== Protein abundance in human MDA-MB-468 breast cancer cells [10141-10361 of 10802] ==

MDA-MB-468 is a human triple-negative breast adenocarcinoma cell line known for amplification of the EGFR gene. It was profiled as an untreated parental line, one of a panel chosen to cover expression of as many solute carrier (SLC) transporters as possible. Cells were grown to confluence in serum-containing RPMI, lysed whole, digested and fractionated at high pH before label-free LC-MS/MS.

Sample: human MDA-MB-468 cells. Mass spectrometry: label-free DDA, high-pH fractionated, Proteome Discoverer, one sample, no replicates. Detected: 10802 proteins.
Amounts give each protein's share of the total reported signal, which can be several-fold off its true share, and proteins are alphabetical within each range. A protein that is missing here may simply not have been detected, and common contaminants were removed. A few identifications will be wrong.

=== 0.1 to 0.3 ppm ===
symbol,protein_name
ABCB9,ABC-type oligopeptide transporter ABCB9
ABHD2,Monoacylglycerol lipase ABHD2
ACVR1B,Activin receptor type-1B
AGO4,Protein argonaute-4
AKIP1,A-kinase-interacting protein 1
ALOX5,Polyunsaturated fatty acid 5-lipoxygenase
ANKLE1,Ankyrin repeat and LEM domain-containing protein 1
APLP1,Amyloid beta precursor like protein 1
APOL1,Apolipoprotein L1
ARG1,Arginase-1
ATMIN,ATM interactor
BAMBI,BMP and activin membrane-bound inhibitor homolog
BBS10,BBSome complex assembly protein BBS10
BHMT2,S-methylmethionine--homocysteine S-methyltransferase BHMT2
BRDT,Bromodomain testis-specific protein
C19orf44,Uncharacterized protein C19orf44
C1QL1,C1q-related factor
C2orf72,Uncharacterized protein C2orf72
C3orf33,Protein C3orf33
C5orf34,Uncharacterized protein C5orf34
C9orf85,Uncharacterized protein C9orf85
CAMK2N1,Calcium/calmodulin-dependent protein kinase II inhibitor 1
CARD14,Caspase recruitment domain-containing protein 14
CCDC112,Coiled-coil domain-containing protein 112
CCDC152,Coiled-coil domain-containing protein 152
CCDC8,Coiled-coil domain-containing protein 8
CDK20,Cyclin-dependent kinase 20
CDKL1,Cyclin-dependent kinase-like 1
CDNF,Cerebral dopamine neurotrophic factor
CEP112,Centrosomal protein of 112 kDa
CEP85L,Centrosomal protein of 85 kDa-like
CFTR,Cystic fibrosis transmembrane conductance regulator
CHD5,Chromodomain-helicase-DNA-binding protein 5
CHST6,Carbohydrate sulfotransferase 6
CREB5,Cyclic AMP-responsive element-binding protein 5
CRMP1,Dihydropyrimidinase-related protein 1
CYP19A1,Aromatase
DCAF4L2,DDB1- and CUL4-associated factor 4-like protein 2
DDO,D-aspartate oxidase
DDX3Y,ATP-dependent RNA helicase DDX3Y
DET1,DET1 homolog
DGCR2,Integral membrane protein DGCR2/IDD
DGKE,Diacylglycerol kinase epsilon
DIPK1B,Divergent protein kinase domain 1B
DIRAS1,GTP-binding protein Di-Ras1
DISP2,Protein dispatched homolog 2
DKK1,Dickkopf-related protein 1
DMRT3,Doublesex- and mab-3-related transcription factor 3
DNAJC12,DnaJ homolog subfamily C member 12
ELMO1,Engulfment and cell motility protein 1
EMILIN2,EMILIN-2
EMILIN3,EMILIN-3
ENPP3,Ectonucleotide pyrophosphatase/phosphodiesterase family member 3
EPOP,Elongin BC and Polycomb repressive complex 2-associated protein
ERCC6L2,DNA excision repair protein ERCC-6-like 2
EVI2B,Protein EVI2B
EYA2,Protein phosphatase EYA2
EZH1,Histone-lysine N-methyltransferase EZH1
FAM124A,Protein FAM124A
FBF1,Fas-binding factor 1
FMO1,Flavin-containing monooxygenase 1
FOXF2,Forkhead box protein F2
FOXG1,Forkhead box protein G1
FOXN3,Forkhead box protein N3
FOXO1,Forkhead box protein O1
FOXO4,Forkhead box protein O4
FUT6,4-galactosyl-N-acetylglucosaminide 3-alpha-L-fucosyltransferase FUT6
FZD3,Frizzled-3
GBP3,Guanylate-binding protein 3
GLI4,Zinc finger protein GLI4
GNG11,Guanine nucleotide-binding protein G(I)/G(S)/G(O) subunit gamma-11
GOLGA8G,Putative golgin subfamily A member 8F/8G
GON7,EKC/KEOPS complex subunit GON7
GPR137B,Integral membrane protein GPR137B
H1-4,Histone H1.4
HNF4A,Hepatocyte nuclear factor 4-alpha
HOXA11,Homeobox protein Hox-A11
HOXC9,Homeobox protein Hox-C9
HOXD3,Homeobox protein Hox-D3
HSPB2,Heat shock protein beta-2
HTRA1,Serine protease HTRA1
IKZF5,Zinc finger protein Pegasus
INSIG1,Insulin-induced gene 1 protein
IPP,Actin-binding protein IPP
IQCJ-SCHIP1,IQCJ-SCHIP1 readthrough transcript protein
ITGBL1,Integrin beta-like protein 1
ITIH5,Inter-alpha-trypsin inhibitor heavy chain H5
JOSD2,Josephin-2
KLF4,Krueppel-like factor 4
KLHL29,Kelch-like protein 29
LDLRAD3,Low-density lipoprotein receptor class A domain-containing protein 3
LEPROT,Leptin receptor gene-related protein
LIMS4,LIM and senescent cell antigen-like-containing domain protein 4
LIN7A,Protein lin-7 homolog A
LMF1,Lipase maturation factor 1
LOXL1,Lysyl oxidase homolog 1
LRFN3,Leucine-rich repeat and fibronectin type-III domain-containing protein 3
LRFN4,Leucine-rich repeat and fibronectin type-III domain-containing protein 4
LRRC49,Leucine-rich repeat-containing protein 49
LYSET,Lysosomal enzyme trafficking factor
MAGEA1,Melanoma-associated antigen 1
MAGEC2,Melanoma-associated antigen C2
MAGED4,Melanoma-associated antigen D4
MATN3,Matrilin-3
MCPH1,Microcephalin
MED12L,Mediator of RNA polymerase II transcription subunit 12-like protein
MICU3,"Calcium uptake protein 3, mitochondrial"
MMP3,Stromelysin-1
MNS1,Meiosis-specific nuclear structural protein 1
MSH5,MutS protein homolog 5
MST1,Hepatocyte growth factor-like protein
MT1F,Metallothionein-1F
MTSS1,Protein MTSS 1
MYT1,Myelin transcription factor 1
NAT8,N-acetyltransferase 8
NEK8,Serine/threonine-protein kinase Nek8
NFE2L1,Endoplasmic reticulum membrane sensor NFE2L1
NKD1,Protein naked cuticle homolog 1
NMU,Neuromedin-U
NPM2,Nucleoplasmin-2
NR3C2,Mineralocorticoid receptor
NSMF,NMDA receptor synaptonuclear signaling and neuronal migration factor
OAF,Out at first protein homolog
OGDHL,"2-oxoglutarate dehydrogenase-like, mitochondrial"
PCDHB14,Protocadherin beta-14
PHF13,PHD finger protein 13
PID1,"PTB-containing, cubilin and LRP1-interacting protein"
PLA2G2A,"Phospholipase A2, membrane associated"
PLEKHB1,Pleckstrin homology domain-containing family B member 1
PLK4,Serine/threonine-protein kinase PLK4
PPARGC1B,Peroxisome proliferator-activated receptor gamma coactivator 1-beta
PPDPF,Pancreatic progenitor cell differentiation and proliferation factor
PRSS23,Serine protease 23
PTX3,Pentraxin-related protein PTX3
RAD52,DNA repair protein RAD52 homolog
RAPGEF3,Rap guanine nucleotide exchange factor 3
RASGRP2,RAS guanyl-releasing protein 2
RBMS3,"RNA-binding motif, single-stranded-interacting protein 3"
RGS20,Regulator of G-protein signaling 20
RIT1,GTP-binding protein Rit1
RNF128,E3 ubiquitin-protein ligase RNF128
RRAGD,Ras-related GTP-binding protein D
RSRP1,Arginine/serine-rich protein 1
RTL10,Protein Bop
RWDD2A,RWD domain-containing protein 2A
RWDD3,RWD domain-containing protein 3
RXYLT1,Ribitol-5-phosphate xylosyltransferase 1
SEC16B,Protein transport protein Sec16B
SEMA3A,Semaphorin-3A
SEMA6A,Semaphorin-6A
SH3BP5,SH3 domain-binding protein 5
SH3GL3,Endophilin-A3
SLC26A11,Sodium-independent sulfate anion transporter
SLC2A6,"Solute carrier family 2, facilitated glucose transporter member 6"
SLC38A5,Sodium-coupled neutral amino acid transporter 5
SLC43A2,Large neutral amino acids transporter small subunit 4
SLC7A8,Large neutral amino acids transporter small subunit 2
SMOC1,SPARC-related modular calcium-binding protein 1
SPATC1L,Speriolin-like protein
ST3GAL2,"CMP-N-acetylneuraminate-beta-galactosamide-alpha-2,3-sialyltransferase 2"
STARD9,StAR-related lipid transfer protein 9
STIMATE,Store-operated calcium entry regulator STIMATE
STON2,Stonin-2
STOX2,Storkhead-box protein 2
SULT1C2,Sulfotransferase 1C2
SYTL3,Synaptotagmin-like protein 3
TFPI,Tissue factor pathway inhibitor
THEMIS2,Protein THEMIS2
TLR1,Toll-like receptor 1
TMC7,Transmembrane channel-like protein 7
TMCC2,Transmembrane and coiled-coil domains protein 2
TMEM44,Transmembrane protein 44
TMEM79,Transmembrane protein 79
TNFRSF10D,Tumor necrosis factor receptor superfamily member 10D
TNFRSF11B,Tumor necrosis factor receptor superfamily member 11B
TOMM40L,Mitochondrial import receptor subunit TOM40B
TRIM68,E3 ubiquitin-protein ligase TRIM68
TSHZ1,Teashirt homolog 1
UHMK1,Serine/threonine-protein kinase Kist
USP45,Ubiquitin carboxyl-terminal hydrolase 45
VASH1,Tubulinyl-Tyr carboxypeptidase 1
WBP1L,WW domain binding protein 1-like
WNT16,Protein Wnt-16
WNT5B,Protein Wnt-5b
XAF1,XIAP-associated factor 1
ZBED3,Zinc finger BED domain-containing protein 3
ZBTB25,Zinc finger and BTB domain-containing protein 25
ZDBF2,DBF4-type zinc finger-containing protein 2
ZDHHC4,Palmitoyltransferase ZDHHC4
ZFAT,Zinc finger protein ZFAT
ZFP14,Zinc finger protein 14 homolog
ZFP37,Zinc finger protein 37 homolog
ZFPM2,Zinc finger protein ZFPM2
ZIK1,Zinc finger protein interacting with ribonucleoprotein K
ZMYM5,Zinc finger MYM-type protein 5
ZNF174,Zinc finger protein 174
ZNF181,Zinc finger protein 181
ZNF296,Zinc finger protein 296
ZNF33A,Zinc finger protein 33A
ZNF391,Zinc finger protein 391
ZNF410,Zinc finger protein 410
ZNF468,Zinc finger protein 468
ZNF486,Zinc finger protein 486
ZNF558,Zinc finger protein 558
ZNF562,Zinc finger protein 562
ZNF563,Zinc finger protein 563
ZNF568,Zinc finger protein 568
ZNF570,Zinc finger protein 570
ZNF586,Zinc finger protein 586
ZNF587,Zinc finger protein 587
ZNF620,Zinc finger protein 620
ZNF70,Zinc finger protein 70
ZNF700,Zinc finger protein 700
ZNF721,Zinc finger protein 721
ZNF74,Zinc finger protein 74
ZNF749,Zinc finger protein 749
ZNF774,Zinc finger protein 774
ZNF852,Zinc finger protein 852
ZNF91,Zinc finger protein 91
ZSCAN22,Zinc finger and SCAN domain-containing protein 22
ZSCAN9,Zinc finger and SCAN domain-containing protein 9